Ribokinase (RBKS) in Gallus gallus [F1N8A7]

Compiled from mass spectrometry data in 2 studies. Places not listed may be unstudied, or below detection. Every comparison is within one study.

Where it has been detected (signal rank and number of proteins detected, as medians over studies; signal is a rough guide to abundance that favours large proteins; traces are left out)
  liver	rank 3000 of 5300 (1 study)

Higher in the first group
  chondrogenic micromass cultures from chicken embryonic limb bud chondroprogenitor cells; day 15 vs day 1 of chondrogenic culture: 2.1x (n=3)
  chondrogenic micromass cultures from chicken embryonic limb bud chondroprogenitor cells; day 6 vs day 1 of chondrogenic culture: 2.2x (n=3)